# Drosophila melanogaster Sosondowah, isoform G (sowah)

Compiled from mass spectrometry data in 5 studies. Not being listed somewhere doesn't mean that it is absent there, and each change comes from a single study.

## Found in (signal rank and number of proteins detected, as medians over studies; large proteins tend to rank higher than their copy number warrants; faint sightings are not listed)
• larva	#2600 of 5000 (1 study)
• prepupa	#3200 of 6900 (1 study)
• S2R+ cells	#2800 of 4200 (1 study)

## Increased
• midguts of w1118 Drosophila melanogaster animals | 0 h RPF vs -4 h RPF | 1.5× (n=4)

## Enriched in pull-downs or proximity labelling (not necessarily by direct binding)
• oligo-dT polyA+ RNA pull-downs from Drosophila S2 cells | formaldehyde crosslinked vs non-crosslinked | quantified only in FA (n=3)
• anti-GFP pull-downs from salivary glands of third instar Drosophila melanogaster larvae | MIM-Emerald pull-down vs yw control pull-down | 4.5× (n=4)